== Vibrio anguillarum PF430-3 chemostat cultures with and without added thiamine ==

Vibrio anguillarum, a marine bacterium and fish pathogen, was grown in continuous chemostat culture either with thiamine (vitamin B1) added to the medium or with no vitamin added. Thiamine, as thiamine pyrophosphate, is an essential cofactor for enzymes of central carbon metabolism such as pyruvate dehydrogenase and transketolase. Bacteria that can make thiamine often switch off their biosynthesis genes when it is supplied. The comparison asks how the whole-cell proteome responds when the vitamin is available from outside.

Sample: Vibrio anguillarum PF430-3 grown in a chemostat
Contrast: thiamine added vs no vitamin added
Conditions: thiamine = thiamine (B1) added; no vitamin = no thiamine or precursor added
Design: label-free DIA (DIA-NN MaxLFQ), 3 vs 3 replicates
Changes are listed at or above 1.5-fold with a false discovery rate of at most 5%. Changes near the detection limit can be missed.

Of 521 proteins tested, none was higher and 3 lower in “thiamine” than in “no vitamin”.

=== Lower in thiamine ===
SGNH/GDSL | 6-fold
M66 | 4-fold
NUDIX | 1.6-fold

Three proteins pass the test, all lower with thiamine: an SGNH/GDSL-family hydrolase, an M66-family metallopeptidase and a NUDIX hydrolase. No thiamine biosynthesis enzymes are among them.